**Proximity labelling around the AP-4 adaptor complex in Plasmodium falciparum blood stages (C-terminal miniTurbo)**

In asexual blood-stage malaria parasites the AP-4 mu subunit was tagged at its gene with FKBP domains. An FRB-fused miniTurbo biotin ligase, with the ligase on the C-terminal side, was recruited to AP-4 by rapalog. Biotin was then added briefly, and streptavidin pull-downs from rapalog-treated and untreated cultures were compared. AP-4 is a post-Golgi adaptor that works with the accessory protein tepsin in many eukaryotes.

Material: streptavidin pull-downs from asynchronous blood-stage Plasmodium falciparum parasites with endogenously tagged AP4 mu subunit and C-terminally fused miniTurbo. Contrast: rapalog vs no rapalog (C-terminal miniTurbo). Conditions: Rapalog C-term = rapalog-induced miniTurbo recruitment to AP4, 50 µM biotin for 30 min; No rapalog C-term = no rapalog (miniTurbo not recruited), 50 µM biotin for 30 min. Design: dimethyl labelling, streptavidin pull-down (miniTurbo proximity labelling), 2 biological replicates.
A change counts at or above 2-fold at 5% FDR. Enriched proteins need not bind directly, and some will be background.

Of 1315 proteins compared, 35 were enriched.

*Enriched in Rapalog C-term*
PF3D7_0408100 (conserved Plasmodium protein, unknown function): 24x, 2/2 agree, q=0.02; PF3D7_0904100 (AP-4 complex subunit epsilon, putative): 19x, 2/2 agree, q=0.009; PF3D7_1219100 (clathrin heavy chain, putative): 6.8x, 2/2 agree, q=0.02; PF3D7_1459600 (AP-4 complex accessory subunit Tepsin, putative): 5.6x, 2/2 agree, q=0.02; PF3D7_1205400 (kelch domain-containing protein, putative): 5.4x, 2/2 agree, q=0.03; PF3D7_0715900 (cation diffusion facilitator family protein, putative): 4.4x, 2/2 agree, q=0.04; PF3D7_1236000 (vesicle transport v-SNARE protein VTI1, putative): 4.4x, 2/2 agree, q=0.03; PF3D7_0904900 (copper-transporting ATPase): 4.3x, 2/2 agree, q=0.03; PF3D7_1432800 (HP12 protein homolog, putative): 3.5x, 2/2 agree, q=0.03; PF3D7_1435500 (clathrin light chain, putative): 3.5x, 2/2 agree, q=0.04.
PF3D7_0419500 (conserved Plasmodium membrane protein, unknown function): 3.3x, 2/2 agree, q=0.03; PF3D7_1453700 (HSP90 co-chaperone p23): 3.3x, 2/2 agree, q=0.03; PF3D7_0412000 (LITAF-like zinc finger protein, putative): 3x, 2/2 agree, q=0.04; PF3D7_1365700 (SNARE associated Golgi protein, putative): 3x, 2/2 agree, q=0.04; PF3D7_0721200 (conserved Plasmodium protein, unknown function): 2.9x, 2/2 agree, q=0.05; PF3D7_0806800 (V-type proton ATPase subunit a, putative): 2.7x, 2/2 agree, q=0.04; PF3D7_0920800 (inosine-5-monophosphate dehydrogenase): 2.5x, 2/2 agree, q=0.05; PF3D7_0305200 (GRIP and coiled-coil domain-containing protein): 2.5x, 2/2 agree, q=0.05; PF3D7_1132400 (conserved Plasmodium membrane protein, unknown function): 2.5x, 2/2 agree, q=0.05; PF3D7_0523400 (DnaJ protein, putative): 2.4x, 2/2 agree, q=0.05.
PF3D7_0525100 (acyl-CoA synthetase): 2.4x, 2/2 agree, q=0.05; PF3D7_0804900 (GTPase-activating protein, putative): 2.4x, 2/2 agree, q=0.05; PF3D7_0503500 (protein kinase, putative): 2.4x, 2/2 agree, q=0.05; PF3D7_0813200 (CS domain protein, putative): 2.3x, 2/2 agree, q=0.05; PF3D7_1247500 (serine/threonine protein kinase, putative): 2.2x, 2/2 agree, q=0.05; PF3D7_1112500 (RNA transcription, translation and transport factor protein, putative): 2.2x, 2/2 agree, q=0.05; PF3D7_0215400 (conserved Plasmodium protein, unknown function): 2.2x, 2/2 agree, q=0.05; PF3D7_1332900 (isoleucine--tRNA ligase, putative): 2.2x, 2/2 agree, q=0.05; PF3D7_1034900 (methionine--tRNA ligase): 2.2x, 2/2 agree, q=0.05; AK1 (Adenylate kinase 1): 2.2x, 2/2 agree, q=0.05.
PF3D7_0314700 (RING finger protein RNF1): 2.2x, 2/2 agree, q=0.05; PF3D7_1104300 (conserved Plasmodium protein, unknown function): 2.1x, 2/2 agree, q=0.05; PF3D7_1210100 (syntaxin, Qa-SNARE family): 2.1x, 2/2 agree, q=0.05; PF3D7_1427600 (CorA-like Mg2+ transporter protein, putative): 2.1x, 2/2 agree, q=0.05; PF3D7_1332000 (syntaxin, Qa-SNARE family): 2.1x, 2/2 agree, q=0.05.

The AP-4 epsilon subunit and the accessory protein tepsin are enriched, as is the uncharacterised protein PF3D7_0408100, which ranks close to the adaptor itself. Membrane transporters such as a copper-transporting ATPase, a cation diffusion facilitator and a V-type ATPase subunit a, along with the SNARE VTI1, are candidate cargo or compartment neighbours.